SAUSA300_1691 (Glutamyl-aminopeptidase), Staphylococcus aureus

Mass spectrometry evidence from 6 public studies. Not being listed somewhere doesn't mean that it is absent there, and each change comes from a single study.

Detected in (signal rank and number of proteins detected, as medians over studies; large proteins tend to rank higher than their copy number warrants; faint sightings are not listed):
- cultured cells — #500 of 1400 (6 studies, 340 to 650)

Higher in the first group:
- Staphylococcus aureus USA300 Lac (JE2) cells | 6 µM L15 (5 h) vs DMSO | 3.3× (n=4)
- cells of Staphylococcus aureus USA300 LAC grown in TSB | 6 h vs 3 h of growth | 1.5× (n=4)
- cells of Staphylococcus aureus USA300 LAC grown in TSB | 16 h vs 3 h of growth | 2.6× (n=4)
- secreted proteins from Staphylococcus aureus USA300 LAC cultures grown in TSB | 16 h vs 3 h of growth | 3.1× (n=4)

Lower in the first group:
- Staphylococcus aureus JE2 (MRSA) cultures grown on agar | growth in milk vs growth on BHI | 2.9× (n=5)
- Staphylococcus aureus JE2 (MRSA) cultures grown on agar | growth in milk vs growth on bovine serum | 3.4× (n=5)